## TG O-16:0_22:5_22:6

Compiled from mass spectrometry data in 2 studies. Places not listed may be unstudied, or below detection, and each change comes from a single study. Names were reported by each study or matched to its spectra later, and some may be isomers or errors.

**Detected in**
  mPDAC1 cells (Mus musculus) — 1 study
  pancreatic cancer cells (Mus musculus) — 1 study

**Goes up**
  pansteatitis vs healthy, in males, in adipose tissue of wild-caught male Mozambique tilapia from Loskop Dam: 2.3-fold (n=9)
  arginine supplementation (1.149 mM) vs none, in TIFM with lipid-replete serum, in KrasG12D; Trp53-null mouse pancreatic ductal adenocarcinoma cells (mPDAC1) cultured in TIFM supplemented with 1.149 mM arginine vs KrasG12D; Trp53-null mouse pancreatic ductal adenocarcinoma cells (mPDAC1) cultured in TIFM: 2-fold (n=3)

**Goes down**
  lipid-depleted vs lipid-replete serum, in RPMI, in KrasG12D; Trp53-null mouse pancreatic ductal adenocarcinoma cells (mPDAC1) cultured in RPMI-1640: 6.5-fold (n=3)
  lipid-depleted vs lipid-replete serum, in TIFM, in KrasG12D; Trp53-null mouse pancreatic ductal adenocarcinoma cells (mPDAC1) cultured in TIFM: 20-fold (n=3)
  lipid-depleted vs lipid-replete serum, in TIFM + arginine, in KrasG12D; Trp53-null mouse pancreatic ductal adenocarcinoma cells (mPDAC1) cultured in TIFM supplemented with 1.149 mM arginine: 8.4-fold (n=3)